# Arabidopsis thaliana PIRL9 – Plant intracellular Ras-group-related LRR protein 9 [Q8VYG9]

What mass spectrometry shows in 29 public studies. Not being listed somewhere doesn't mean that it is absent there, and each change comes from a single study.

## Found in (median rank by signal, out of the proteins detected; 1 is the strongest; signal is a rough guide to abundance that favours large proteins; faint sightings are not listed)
- root | no. 1700 of 5700 (6 studies, 970 to 2100)
- seedling | no. 1700 of 5200 (10 studies, middle half 1400 to 2200)
- shoot | no. 2400 of 6100 (2 studies, 1800 to 2900)
- whole plant | no. 2200 of 4900 (3 studies, 1900 to 4000)
- seed | no. 2100 of 4600 (2 studies, 820 to 3400)
- cell suspension culture | no. 2200 of 4800 (1 study)
- leaf epidermis | no. 2000 of 3700 (1 study)
- mature pollen | no. 2000 of 3700 (1 study)
- leaf | no. 2200 of 4300 (1 study)
- cultured cells | no. 2400 of 5100 (2 studies, 1800 to 3000)

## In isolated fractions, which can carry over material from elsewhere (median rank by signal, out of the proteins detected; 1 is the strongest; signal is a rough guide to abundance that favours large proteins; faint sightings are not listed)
- cell suspension culture, soluble fraction | no. 1500 of 6000 (1 study)

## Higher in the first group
- seeds of Arabidopsis thaliana Col-0; 48 h vs 26 h after imbibition: 3.3x (n=3)
- seedlings of Arabidopsis thaliana Col-0; gun1-101 clpc1 double mutant (20 days) vs wild type (11 days): quantified only in gun1 clpc1 double (n=3)
- Arabidopsis thaliana Col-0 plants; nitrogen starvation vs control with nitrogen: 1.6x (n=4)
- Arabidopsis thaliana plants; nitrogen starvation vs control with nitrogen, in atg5 knockout: 1.6x (n=4)
- Arabidopsis thaliana plants; nitrogen starvation vs control with nitrogen, in atg7 knockout: 1.8x (n=4)

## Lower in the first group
- whole seedlings of Arabidopsis thaliana Col-0 grown 3 days in the dark; 48 h white light vs 0 h (etiolated): 1.8x (n=3)
- whole seedlings of Arabidopsis thaliana Col-0 grown 3 days in the dark; 72 h white light vs 0 h (etiolated): 1.8x (n=3)
- whole seedlings of Arabidopsis thaliana Col-0 grown 3 days in the dark; 96 h white light vs 0 h (etiolated): 2x (n=3)
- Arabidopsis thaliana Col-0 plants; carbon starvation vs control with carbon: 1.8x (n=4)

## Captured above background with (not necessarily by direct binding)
- streptavidin pull-downs of biotinylated proteins from 4-day-old Arabidopsis thaliana seedlings; PNET1-TurboID pull-down vs wild type: quantified only in PNET1-TurboID (n=2)